## Homo sapiens ATP6V0C – V-type proton ATPase 16 kDa proteolipid subunit c [P27449]

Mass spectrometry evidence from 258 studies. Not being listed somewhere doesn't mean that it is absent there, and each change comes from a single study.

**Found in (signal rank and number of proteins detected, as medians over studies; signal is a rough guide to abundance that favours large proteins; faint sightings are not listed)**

- hepatic stellate cells: no. 210 of 6400 (1 study)
- blood outgrowth endothelial cells: no. 370 of 8300 (1 study)
- kidney endothelial cells: no. 380 of 8500 (1 study)
- hCMEC/D3 cells: no. 240 of 3200 (1 study)
- iPSC-derived cortical neurons: no. 290 of 4600 (1 study)
- liver endothelial cells: no. 480 of 8400 (1 study)
- cardiac endothelial cells: no. 510 of 8400 (1 study)
- brain endothelial cells: no. 520 of 8500 (1 study)
- lung endothelial cells: no. 530 of 8500 (1 study)
- microglia: no. 500 of 7200 (1 study)
- endothelial colony forming cells: no. 560 of 8300 (1 study)
- cerebellum: no. 370 of 3300 (3 studies, 200 to 2200)
- prefrontal cortex: no. 540 of 5000 (2 studies, 410 to 670)
- liver sinusoidal endothelial cells: no. 650 of 6800 (1 study)
- iPSC-derived microglia: no. 540 of 4500 (2 studies, 480 to 600)
- aortic endothelial cells: no. 760 of 8600 (1 study)
- jejunal enterocytes: no. 640 of 6200 (1 study)
- 3D bone model: no. 490 of 3300 (1 study)
- LS174T cells: no. 660 of 6000 (1 study)
- epithelium overlying fibroblastic foci: no. 460 of 2500 (1 study)
- macrophages: no. 600 of 3900 (1 study)
- fibroblasts: no. 690 of 4600 (3 studies, 490 to 740)
- iPSC-derived macrophages: no. 820 of 6100 (2 studies, 490 to 1100)
- bone marrow mesenchymal stem cells: no. 470 of 1700 (1 study)
- alveoli: no. 420 of 1400 (1 study)
- gingival fibroblasts (Homo sapiens with Human alphaherpesvirus 1): no. 830 of 5200 (1 study)
- skin organoid epidermis: no. 970 of 7100 (1 study)
- jejunal enteroids: no. 980 of 6700 (1 study)
- jejunal mucosa: no. 1000 of 6400 (1 study)
- temporal cortex: no. 960 of 5300 (1 study)
- paraganglioma: no. 780 of 3500 (1 study)
- cerebral cortex: no. 1100 of 5200 (2 studies, 300 to 1800)
- prostate cancer organoids: no. 1200 of 7100 (1 study)
- CD8+ T cell clones: no. 780 of 2800 (1 study)
- SK-HEP-1 cells: no. 880 of 3600 (1 study)
- HFF-1 cells: no. 1200 of 7200 (2 studies, 890 to 1600)
- OMM2.3 cells: no. 840 of 3300 (1 study)
- honeycomb cyst airway: no. 910 of 3500 (1 study)
- IMR-90 cells: no. 1400 of 7500 (1 study)
- small airway: no. 840 of 2600 (1 study)
- sonicate fluid: no. 860 of 2700 (1 study)
- semen: no. 710 of 1800 (1 study)
- HFF-1 cells (Homo sapiens with Human betaherpesvirus 5): no. 1200 of 5100 (1 study)
- bronchoalveolar lavage fluid: no. 1100 of 4600 (1 study)
- iPSC-derived cardiomyocytes: no. 1300 of 6000 (3 studies, 1100 to 3200)
- blood neutrophils: no. 1100 of 3800 (5 studies, 240 to 1400)
- monocyte-derived macrophages: no. 1300 of 5800 (4 studies, 560 to 1800)
- hippocampus: no. 1200 of 4200 (1 study)
- fibroblastic foci: no. 940 of 2700 (1 study)
- urine: no. 910 of 2500 (2 studies, 450 to 1400)
- organotypic epidermis: no. 1500 of 6700 (1 study)
- tumor-associated macrophages: no. 1300 of 4700 (2 studies, 720 to 1900)
- intermediate monocytes: no. 1200 of 4100 (1 study)
- glioma stem cells: no. 1600 of 7000 (1 study)
- diffuse intrinsic pontine glioma cells: no. 1000 of 2600 (1 study)
- AGS cells: no. 1500 of 5200 (2 studies, 1000 to 1900)
- hippocampal graft (Homo sapiens with Mus musculus): no. 1800 of 7600 (1 study)
- HT-29 cells: no. 2000 of 9100 (3 studies, 1300 to 3200)
- premotor cortex: no. 1300 of 3700 (1 study)
- granulosa cells: no. 1600 of 4600 (1 study)
- Merkel cell carcinoma xenograft tumor (Homo sapiens with Mus musculus): no. 2400 of 11000 (1 study)
- iPSC-derived astrocytes: no. 2000 of 6800 (4 studies, 1100 to 2800)
- brain: no. 1700 of 4900 (2 studies, 1500 to 1900)
- frontal cortex: no. 1800 of 5100 (2 studies, 1300 to 2200)
- monocytes: no. 1300 of 2800 (1 study)
- 1411H cells: no. 1200 of 2100 (1 study)
- induced neurons: no. 2100 of 6400 (3 studies, 1500 to 4200)
- monocytes (Homo sapiens with Zika virus): no. 1400 of 2800 (1 study)
- iPSC-derived neurons: no. 2100 of 6900 (3 studies, 920 to 3800)
- bone marrow mesenchymal stromal cells: no. 1800 of 4800 (2 studies, 810 to 2800)
- MCF10A cells: no. 2300 of 7400 (3 studies, 1900 to 4600)
- hepatocytes: no. 1900 of 5200 (2 studies, 1200 to 2600)
- C3A cells: no. 1600 of 3400 (1 study)
- trophectoderm stem cells: no. 1500 of 3000 (1 study)
- dorsolateral prefrontal cortex: no. 1400 of 2800 (1 study)
- AC16 cells: no. 2200 of 6500 (2 studies, 1800 to 2600)
- cardiac fibroblasts: no. 1300 of 2400 (1 study)
- N/TERT-1 keratinocytes: no. 2300 of 6900 (1 study)
- BxPC-3 cells: no. 1600 of 3400 (2 studies)
- cultured cancer cells: no. 2500 of 8300 (1 study)
- HEK293 cells: no. 2300 of 7000 (15 studies, middle half 1500 to 2800)
- VCaP cells: no. 2200 of 6300 (2 studies, 1100 to 3300)
- WM239A cells: no. 2400 of 7200 (1 study)
- SK-N-BE(2) cells (Homo sapiens with Human alphaherpesvirus 3): no. 2100 of 5600 (1 study)
- gastric cancer cell lines: no. 2500 of 7500 (1 study)
- bile duct: no. 2000 of 4600 (1 study)
- adipocytes: no. 1600 of 3000 (1 study)
- hepatocyte spheroids: no. 1800 of 3700 (1 study)
- MV4-11 cells: no. 2600 of 8100 (2 studies, 2300 to 2900)
- SK-N-BE(2) cells: no. 2200 of 5600 (1 study)
- proximal tubular epithelial cells: no. 2300 of 6400 (1 study)
- cerebral organoids: no. 2400 of 6800 (3 studies, 1300 to 3200)
- THP-1 cells (Homo sapiens with Mycobacterium marinum): no. 1700 of 3100 (1 study)
- AsPC-1 cells: no. 2200 of 5300 (2 studies, 2000 to 2400)
- HepG2 cells: no. 2600 of 7200 (8 studies, middle half 2400 to 2900)
- kidney tubular epithelial cells: no. 2900 of 9200 (1 study)
- PC-3 cells: no. 2500 of 6600 (2 studies, 1500 to 3500)
- HUVEC: no. 2700 of 7500 (4 studies, 660 to 4300)
- NB1 cells: no. 2900 of 8300 (2 studies, 2100 to 3700)
- liver: no. 2400 of 5600 (5 studies, 1100 to 4100)
- SNU-387 cells: no. 2600 of 6300 (2 studies, 1900 to 3200)
- A431 cells: no. 2600 of 6200 (2 studies, 1700 to 3500)
- left ventricle: no. 2600 of 6200 (3 studies, 1100 to 3500)
- cholangiocytes: no. 3000 of 7500 (1 study)
- SKOV3-IP1 cells: no. 2800 of 6300 (1 study)
- umbilical vein endothelial cells: no. 2600 of 5600 (2 studies, 1600 to 3600)
- metastatic pancreatic ductal adenocarcinoma tumor: no. 2900 of 7000 (1 study)
- HEK293T cells: no. 2800 of 6300 (10 studies, middle half 2100 to 3400)
- thoracic aorta: no. 3000 of 6800 (1 study)
- glioblastoma cells: no. 3000 of 6800 (2 studies, 2100 to 3900)
- carotid atherosclerotic plaque: no. 2400 of 4400 (1 study)
- D283 Med cells: no. 3600 of 9600 (1 study)
- SW1990 cells: no. 3100 of 7000 (1 study)
- A549-ACE2 cells: no. 2700 of 5100 (1 study)
- DKFZ-BT66 cells: no. 2800 of 5700 (1 study)
- pancreatic duct-like organoids: no. 2400 of 4200 (1 study)
- A549-ACE2 cells (Homo sapiens with Severe acute respiratory syndrome coronavirus 2): no. 2700 of 5200 (1 study)
- Caco-2 cells (Homo sapiens with Severe acute respiratory syndrome coronavirus 2): no. 2700 of 5200 (1 study)
- liver metastasis: no. 3200 of 7000 (1 study)
- SH-SY5Y cells: no. 3400 of 7500 (5 studies, 2500 to 5300)
- HAP1 cells: no. 3200 of 6700 (6 studies, 1400 to 4500)
- kidney cortex: no. 3100 of 6200 (1 study)
- MUTZ-3 cells: no. 2600 of 4200 (1 study)
- U251 cells: no. 3300 of 6600 (2 studies, 3000 to 3500)
- lung tumor: no. 3400 of 6800 (2 studies)
- bronchial epithelial cells: no. 2500 of 3700 (1 study)
- midbrain organoids: no. 3300 of 6300 (1 study)
- synovial fibroblasts: no. 3200 of 6000 (1 study)
- foreskin fibroblasts: no. 3700 of 7200 (1 study)
- Panc 10.05 cells: no. 3200 of 5500 (1 study)
- melanoma: no. 3700 of 7300 (1 study)
- A673 cells: no. 3500 of 6300 (1 study)
- Hs 578T cells: no. 3400 of 5800 (1 study)
- A549 cells (Homo sapiens with Influenza A virus): no. 3100 of 4600 (1 study)
- peripheral blood mononuclear cells: no. 3500 of 5700 (2 studies, 2700 to 4300)
- DLD-1 cells: no. 4400 of 8900 (3 studies, 1200 to 4600)
- MDA-MB-231 cells: no. 4100 of 7500 (4 studies, 2200 to 4800)
- induced pluripotent stem cells: no. 4300 of 8100 (3 studies, 2200 to 5500)
- PANC-1 cells: no. 3800 of 6200 (2 studies, 3700 to 3900)
- ovarian tumor: no. 4200 of 7300 (1 study)
- MRC-5 cells: no. 3900 of 5900 (1 study)
- MIA PaCa-2 cells: no. 4200 of 6800 (5 studies, 1800 to 5000)
- MM6 cells: no. 3900 of 5900 (1 study)
- embryoid bodies: no. 5100 of 9500 (1 study)
- kidney tubulointerstitium: no. 4300 of 6800 (1 study)
- MRC-5 cells (Homo sapiens with Simian adenovirus Y25 with Severe acute respiratory syndrome coronavirus 2): no. 4100 of 5900 (1 study)
- HPAC cells: no. 4200 of 6100 (1 study)
- GSC456 glioblastoma stem cells: no. 4500 of 7000 (1 study)
- iPSC-derived cardiac cells: no. 4700 of 6800 (1 study)
- RKO cells: no. 4900 of 7000 (1 study)
- JJN-3 cells: no. 5700 of 8400 (1 study)
- SW1463 cells: no. 5800 of 8600 (1 study)
- NCI-H929 cells: no. 5900 of 8500 (1 study)

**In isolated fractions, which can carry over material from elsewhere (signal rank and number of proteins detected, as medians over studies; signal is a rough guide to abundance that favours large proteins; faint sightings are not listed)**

- HEK293T cells, lysosomes: no. 140 of 2700 (1 study)
- ARPE-19 cells, late endosomes: no. 150 of 2400 (1 study)
- ARPE-19 cells, early endosomes: no. 250 of 2600 (1 study)
- middle frontal gyrus, membranes: no. 230 of 1700 (1 study)
- lung adenocarcinoma cell lines, membranes: no. 340 of 2200 (1 study)
- Huh7 cells, polysomes: no. 260 of 1100 (1 study)
- C91/PL cells, virions (Homo sapiens with Human T-lymphotropic virus 1): no. 350 of 2100 (1 study)
- cerebral cortex, insoluble fraction: no. 290 of 1200 (1 study)
- PNT2 cells, membranes: no. 470 of 3000 (1 study)
- angular gyrus, Sarkosyl-soluble fraction: no. 580 of 4000 (1 study)
- cerebral cortex, sarkosyl-insoluble fraction: no. 420 of 1800 (1 study)
- THP-1 macrophages, lipid droplets: no. 390 of 1600 (1 study)
- IMR-90 cells, insoluble fraction: no. 840 of 7300 (1 study)
- K562 cells, mitochondria insoluble fraction: no. 530 of 2700 (1 study)
- ARPE-19 cells, extracellular vesicles: no. 420 of 1700 (1 study)
- MRC-5 cells, membranes: no. 560 of 2800 (1 study)
- SK-BR-3 cells, membranes: no. 570 of 2500 (1 study)
- rhabdomyosarcoma cells, membranes: no. 720 of 3300 (1 study)
- HCT116 cells, membranes: no. 860 of 3800 (1 study)
- HEK293T cells, mitochondria: no. 750 of 2900 (1 study)
- myoblasts, membranes: no. 860 of 3000 (1 study)
- neuroblastoma xenograft, plasma membrane: no. 1100 of 4400 (1 study)
- cerebral cortex, microvessels: no. 1400 of 6100 (1 study)
- IMR-90 cells, soluble fraction: no. 1800 of 7100 (1 study)

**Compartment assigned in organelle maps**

- plasma membrane (UniProt gives cytoplasmic vesicle and clathrin-coated vesicle membrane): MRC-5 cells, U2OS cells
- endoplasmic reticulum (UniProt gives cytoplasmic vesicle and clathrin-coated vesicle membrane): A549 cells

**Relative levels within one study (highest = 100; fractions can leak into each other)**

- pleura cancer cell lines 100, biliary tract cancer cell lines 88, central nervous system cancer cell lines 80, pancreas cancer cell lines 77, down to soft tissue cancer cell lines 48
- Kupffer cells 100, hepatic stellate cells 59, liver sinusoidal endothelial cells 20, hepatocytes 16
- foreskin fibroblasts 100, induced pluripotent stem cells 34, embryoid bodies 32
- COG-LL-394h cells 100, COG-LL-355h cells 94, TALL-104 cells 88, Kasumi-10 cells 71, down to MOLT-16 cells 19
- PH5CH hepatocytes 100, SNU-387 cells 93, HLF cells 88, HLE cells 82, down to HuH-6 cells 33
- AsPC-1 cells 100, SW1990 cells 58, Panc 10.05 cells 48, MIA PaCa-2 cells 39, down to HPAC cells 27
- PH5CH cells 100, SNU-387 cells 94, HLF cells 88, HLE cells 82, down to PH5CM-LTb1 cells 19
- astrocytes 100, GIN31 cells 47, GIN8 cells 38, GIN28 cells 36

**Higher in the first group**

- human 22Rv1 prostate cancer cells vs human RWPE-1 benign prostate epithelial cells | 22Rv1 prostate cancer cells vs benign RWPE-1 cells, both in MEM | 1.5x (n=3)
- cultured human cells (FamC set) | Torin plus ATR inhibitor vs Torin alone | 1.4x (n=4)
- human neural stem cells differentiated in culture for 14 days vs human neural stem cells in culture | 14 days of differentiation (PBS) vs undifferentiated | 2.2x (n=3)
- human HCC827 lung adenocarcinoma cells | gefitinib-resistant HCC827/GR vs parental HCC827 | 1.6x (n=3)
- human HCT116 colorectal cancer cells | CSC-enriched spheroids in serum-free 3D culture vs adherent parental cells in serum-containing medium | 2.3x (n=3)
- human HEK293 Flp-In T-REx cells with tetracycline-induced KRAS-APEX2 fusion | KRAS G13D vs wild-type KRAS expression | 1.7x (n=3)
- CD34-positive hematopoietic stem cells from mobilized peripheral blood of healthy donors, expanded in vitro | 14 days on 3D PDMS scaffolds vs day 0 | 2.1x (n=4)
- human HL-60 clone 15 cells | sodium butyrate plus IL-5 (5 days) vs undifferentiated | 4.7x (n=4)
- human HMC3 microglial cells | narciclasine (24 h) vs DMSO | 1.5x (n=3)
- human HMC3 microglial cells | Torin2 (24 h) vs DMSO | 1.8x (n=3)
- human Huh7 hepatoma cells | 10 mM FAC vs untreated | 2.1x (n=4)
- NP-40-insoluble fraction of human IMR90 lung fibroblasts | replicative senescent vs proliferative | 1.7x (n=4)
- NP-40-soluble fraction of human IMR90 lung fibroblasts | replicative senescent vs proliferative, both ATP-supplemented | 1.5x (n=4)
- proliferative early-passage human IMR90 lung fibroblasts | Inflachromene (5 days) vs untreated | 2.2x (n=3)
- proliferative early-passage human IMR90 lung fibroblasts | hydrogen peroxide (2 h, lysed 24 h later) vs untreated | 1.7x (n=3)
- human hiPSC-derived Ngn2-induced neurons vs human hiPSCs | Ngn2-induced neurons (18 days) vs hiPSCs | 27x (n=2)
- human iPSC-derived cells carrying doxycycline-inducible NGN2, cultured feeder-free | day 7 of neuronal induction vs undifferentiated iPSCs | 1.9x (n=3)
- human iPSC-derived cells carrying doxycycline-inducible NGN2, cultured feeder-free | day 14 of neuronal induction vs undifferentiated iPSCs | 3.4x (n=3)
- human induced pluripotent stem cells differentiated into keratinocytes in culture | day 17 of differentiation vs day 0 | 1.9x (n=5)
- human KOLF2.1J iPSCs differentiated into neurons in culture | day 7 of neuronal differentiation vs undifferentiated iPSCs | 3.6x (n=5)
- human KOLF2.1J iPSCs differentiated into neurons in culture | day 10 of neuronal differentiation vs undifferentiated iPSCs | 2.9x (n=5)
- human KOLF2.1J iPSCs differentiated into neurons in culture | day 14 of neuronal differentiation vs undifferentiated iPSCs | 4.6x (n=5)
- human KOLF2.1J iPSCs differentiated into neurons in culture | day 21 of neuronal differentiation vs undifferentiated iPSCs | 4.8x (n=5)
- human KOLF2.1J iPSCs differentiated into neurons in culture | day 28 of neuronal differentiation vs undifferentiated iPSCs | 6.6x (n=5)
- human jejunal enteroids derived from adult stem cells | apical-out suspension culture vs Matrigel culture, both in differentiation medium for 6 days | 1.7x (n=4)
- human K562 cells with SNORD91A gene inactivated | PMA vs untreated, in SNORD91A-inactivated cells | 1.9x (n=4)
- lysosomes isolated by Lyso-IP from human K562 CRISPRi cells (total lysosomal extract) | MYLIP knockdown vs non-targeting control | 1.6x (n=3)
- immune cell-depleted cell pellets (tumor, hepatocyte and stromal cells) from liver tissue of patients with hepatocellular carcinoma | hepatocellular carcinoma tumor vs adjacent non-tumorous liver | 1.5x (n=29)
- human LNCaP prostate cancer cells vs human RWPE-1 benign prostate epithelial cells | LNCaP prostate cancer cells vs benign RWPE-1 cells, both in MEM | 1.5x (n=3)
- monocyte-derived myeloid cells from healthy human blood donors vs monocytes from healthy human blood donors | M1 macrophages vs monocytes | 2.2x (n=3)
- human SH-SY5Y neuroblastoma cells | differentiated vs undifferentiated, wild type | 1.7x (n=3)
- human U251 glioblastoma cells under continuous temozolomide treatment | temozolomide for 6 days vs untreated | 1.5x (n=5)
- human U251 glioblastoma cells under continuous temozolomide treatment | temozolomide for 10 days vs untreated | 2x (n=5)
- urine of adult people | pulmonary tuberculosis vs lung cancer | 3x (n=15)

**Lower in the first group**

- human A549 cells | NS1 G184R vs NS1 G184 virus (dsRNA-binding mutant, F103/M106 background) | 2.2x (n=6)
- human C3A hepatocellular carcinoma cells | 3D culture vs 2D culture | 1.9x (n=3)
- human gingival fibroblasts cultured in vitro | HSV-1 infection 36 h vs 0 h | 4.5x (n=3)
- human gingival fibroblasts cultured in vitro | HSV-1 infection 48 h vs 0 h | 4.7x (n=3)
- human gingival fibroblasts cultured in vitro | HSV-1 infection 72 h vs 0 h | 5x (n=3)
- patient-derived GNS166 glioma stem cells cultured as adherent neural stem cell cultures | 5 µM FRB44 vs untreated | 2.1x (n=4)
- human HEK293 cells | cycloheximide (100 µg/ml, 24 h) vs DMSO | 1.5x (n=3)
- human HEK293 cells | CC-885 (1 µM, 24 h) vs DMSO | 1.3x (n=3)
- human HT-29 colorectal adenocarcinoma cells | 25 µM mitragynine (24 h) vs DMSO vehicle | 2.8x (n=5)
- human HT-29 colorectal adenocarcinoma cells | 50 µM mitragynine (24 h) vs DMSO vehicle | 2.3x (n=5)
- human Huh7 hepatoma cells | 10 mM FAC with copper vs 10 mM FAC alone | 1.7x (n=4)
- human induced pluripotent stem cells differentiated into keratinocytes in culture | passage 0 vs day 17 of differentiation | 1.5x (n=5)
- human K029A melanoma cells | chronic BRAF-inhibitor resistant vs parental, both DMSO-treated | 2.2x (n=3)
- lysosomes isolated by Lyso-IP from human K562 CRISPRi cells (total lysosomal extract) | ATP6V1E1 knockdown vs non-targeting control | 1.4x (n=3)
- human NCI-H1944 lung adenocarcinoma cells | IFN-γ (24 h) vs no IFN-γ, both with negative control siRNA | 1.3x (n=3)
- human OCI-Ly18 diffuse large B cell lymphoma cells | EZH2 inhibitor vs DMSO | 2.9x (n=4)
- human OCI-Ly18 diffuse large B cell lymphoma cells | DOT1L inhibitor plus EZH2 inhibitor vs DMSO | 2x (n=4)
- human SK-N-BE2 neuroblastoma cells | VZV infection (30 h) vs uninfected | 1.9x (n=4)
- tissue-engineered human veins | reconditioning with whole blood vs decellularized | 2x (n=15)

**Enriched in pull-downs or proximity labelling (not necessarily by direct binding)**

- anti-HA pull-downs from human HEK293 cells | wild-type HA-N-MYC pull-down vs control pull-down | 2.7x (n=2)
- GFP-Trap pull-downs from transfected human RPE-1 cells | LAMTOR1-GFP pull-down vs GFP alone, in USP32 wild-type cells | 22x (n=3)

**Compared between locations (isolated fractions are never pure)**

- Homo sapiens A549 cells | late vs early endosomes, infected without amphotericin B | 4x higher (n=3)
- Homo sapiens | blood outgrowth endothelial cells vs umbilical vein endothelial cells, both untreated | 2.2x higher (n=3)
- cortical brain tissue of healthy adult humans | isolated cerebral vessels vs bulk cortical tissue | 7.9x lower (n=4)
- laser-capture microdissected formalin-fixed lung tissue from humans | fibroblastic foci vs IPF alveoli | 1.7x lower (n=12)
- Homo sapiens | fibroblasts vs iPSCs | 2.8x higher (n=3)
- Homo sapiens | hepatic stellate cells vs hepatocytes | 3.7x higher (n=3)
- Homo sapiens | HepG2 cells vs PH5CH hepatocytes | 1.8x lower (n=3)
- Homo sapiens iPSC-derived cortical neurons | neurites vs somata, wild-type ZNF804A | 8.4x higher (n=5)
- laser-microdissected formalin-fixed paraffin-embedded lung sections from people with idiopathic pulmonary fibrosis | blood vessels vs alveoli | 2.8x lower (n=3)